Title: SPARC (Sparc), Rattus norvegicus

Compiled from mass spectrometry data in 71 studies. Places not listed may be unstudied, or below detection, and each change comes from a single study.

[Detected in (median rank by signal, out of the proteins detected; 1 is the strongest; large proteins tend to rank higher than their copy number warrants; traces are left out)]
• bone marrow mesenchymal stromal cells  rank 130 of 7300 (1 study)
• cardiac fibroblasts  rank 100 of 2800 (1 study)
• atrial cardiomyocytes  rank 310 of 4400 (1 study)
• astrocytes  rank 250 of 2200 (2 studies, 210 to 290)
• tendon  rank 80 of 220 (1 study)
• lung  rank 440 of 5100 (3 studies, 440 to 1700)
• cardiomyocytes  rank 420 of 3500 (4 studies, 230 to 2100)
• RCS cells  rank 500 of 3400 (1 study)
• cerebrospinal fluid  rank 250 of 730 (2 studies, 110 to 390)
• cardiomyocyte-neuron co-culture  rank 490 of 2500 (1 study)
• cerebellum molecular layer  rank 800 of 5100 (1 study)
• ovary  rank 550 of 2400 (1 study)
• glomerulus  rank 890 of 6200 (1 study)
• periodontal ligament  rank 290 of 600 (1 study)
• bronchoalveolar lavage fluid  rank 280 of 470 (1 study)
• right atrium  rank 1000 of 5700 (1 study)
• primitive heart tube  rank 1200 of 7100 (1 study)
• left atrium  rank 1100 of 5600 (1 study)
• C6 cells  rank 580 of 1300 (1 study)
• right ventricle  rank 1200 of 5300 (1 study)
• cochlea  rank 800 of 2000 (1 study)
• trigeminal ganglion  rank 1300 of 4800 (1 study)
• left ventricle  rank 1300 of 5400 (1 study)
• spleen  rank 1000 of 2600 (1 study)
• heart ventricle  rank 940 of 2100 (1 study)
• heart  rank 1400 of 4200 (9 studies, middle half 960 to 2600)
• cerebellar white matter  rank 1600 of 4900 (1 study)
• spinal cord  rank 1900 of 5500 (4 studies, 1100 to 2400)
• heart left ventricle  rank 1500 of 3300 (4 studies, 890 to 2100)
• biotube graft  rank 1100 of 1600 (1 study)
• skeletal muscle  rank 1400 of 2600 (2 studies, 1200 to 1700)
• heart primordium  rank 2500 of 7200 (1 study)
• medial amygdala  rank 2000 of 4500 (1 study)
• nucleus accumbens  rank 2400 of 5900 (2 studies, 2200 to 2600)
• kidney tubules  rank 2400 of 5900 (1 study)
• Sertoli cells  rank 2100 of 4400 (1 study)
• neurointermediate lobe of pituitary  rank 2700 of 7400 (2 studies, 2300 to 3200)
• brain  rank 2000 of 3700 (4 studies, 510 to 2400)
• submandibular gland  rank 2300 of 4700 (1 study)
• testis  rank 2200 of 4200 (2 studies, 1300 to 3000)
• kidney  rank 3100 of 6200 (4 studies, 1700 to 3600)
• cortical neurons  rank 2700 of 4700 (1 study)
• hippocampus  rank 3100 of 5600 (5 studies, 2000 to 4600)
• liver  rank 3200 of 5900 (2 studies, 2400 to 3900)
• frontal cortex  rank 3000 of 4800 (1 study)

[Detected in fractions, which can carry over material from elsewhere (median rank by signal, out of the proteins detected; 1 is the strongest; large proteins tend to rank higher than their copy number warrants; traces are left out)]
• neonatal ventricular myocytes, culture medium  rank 5 of 620 (1 study)
• C6 cells, culture medium  rank 9 of 630 (1 study)
• cardiomyocytes, membranes and myofilaments  rank 330 of 1500 (1 study)
• L6 myoblasts, membranes  rank 930 of 6200 (1 study)

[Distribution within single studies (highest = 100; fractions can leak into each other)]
• lung 100, heart 30, spleen 27, skeletal muscle 20, down to brain 5
• lung 100, skeletal muscle 98, testis 47, kidney 46
• microvascular fragment spheroids 100, tumor cell spheroids 100, angiotumoroids 34

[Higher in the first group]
• colon tissue of rats; TNBS-induced ulcerative colitis vs untreated control: 1.8-fold (n=3)
• hearts of young Sprague-Dawley rats, males and females pooled; doxorubicin vs saline: 1.6-fold (n=6)
• hippocampus of 8.5-month-old male rats; NHE6 knockout vs wild type: 1.6-fold (n=7)
• liver of adult female Wistar rats; pregnancy (day 18 of gestation) vs non-pregnant: 1.6-fold (n=7)
• neonatal rat ventricular myocytes in culture; Tbx18 transduction vs GFP transduction: 1.9-fold (n=5)

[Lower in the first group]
• angiotumoroids of primary rat breast tumor cells co-cultured with adipose-derived microvascular fragments in low-attachment culture vs spheroids of primary rat breast tumor cells grown in low-attachment culture; angiotumoroid (tumor cells plus microvascular fragments) vs tumor cell spheroid: 2.9-fold (n=4)
• angiotumoroids of primary rat breast tumor cells co-cultured with adipose-derived microvascular fragments in low-attachment culture vs spheroids of rat adipose-derived microvascular fragments grown in low-attachment culture; angiotumoroid (tumor cells plus microvascular fragments) vs microvascular fragment spheroid: 2.7-fold (n=4)
• membrane-enriched fraction of rat L6 myoblast cell line differentiated into myotubes; 7-day myotubes vs undifferentiated myoblasts: 1.6-fold (n=3)
• spinal cord of adult Sprague-Dawley rats; cryoapplication spinal cord injury site vs intact (15 h): 2.3-fold (n=2)

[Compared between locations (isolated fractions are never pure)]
• Rattus norvegicus; cardiac fibroblasts vs cardiomyocytes: 1.7-fold higher (n=3)
• femoral bone tissue of rats; defect callus with scaffold vs contralateral bone, non-diabetic rats, 21 days: 1.9-fold lower (n=4)
• femoral bone tissue of rats; defect callus with scaffold vs contralateral bone, diabetic rats, 21 days: 1.6-fold lower (n=4)
• Rattus norvegicus; kidney vs lung: 9-fold lower (n=8, technical repeats)
• Rattus norvegicus; tubules vs glomeruli, after ex vivo perifusion: 5.2-fold lower (n=3)
• Rattus norvegicus; lung vs kidney: 2-fold higher (n=4)
• Rattus norvegicus; leg muscle vs kidney: 2.3-fold higher (n=4)